pkm.L, Pyruvate kinase, Xenopus laevis

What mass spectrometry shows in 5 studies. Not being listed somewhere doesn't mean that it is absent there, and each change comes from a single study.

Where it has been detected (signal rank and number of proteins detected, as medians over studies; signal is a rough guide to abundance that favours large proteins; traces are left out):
• oocytes	rank 12 of 5100 (1 study)
• blastomeres	rank 6 of 100 (1 study)
• animal cap blastomeres	rank 53 of 740 (1 study)

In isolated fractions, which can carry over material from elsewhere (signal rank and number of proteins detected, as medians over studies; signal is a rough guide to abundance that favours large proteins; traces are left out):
• egg extract, sucrose gradient fraction	rank 99 of 2000 (1 study)
• egg extract, chromatin	rank 320 of 1200 (1 study)